# Pde8b, Phosphodiesterase, Rattus norvegicus

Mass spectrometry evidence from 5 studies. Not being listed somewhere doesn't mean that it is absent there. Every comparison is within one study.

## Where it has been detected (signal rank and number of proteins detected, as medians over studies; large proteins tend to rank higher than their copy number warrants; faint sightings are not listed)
- nucleus accumbens — no. 2700 of 5900 (2 studies, 2300 to 3100)
- frontal cortex — no. 3700 of 6700 (1 study)
- hippocampus — no. 5800 of 8900 (2 studies, 5400 to 6200)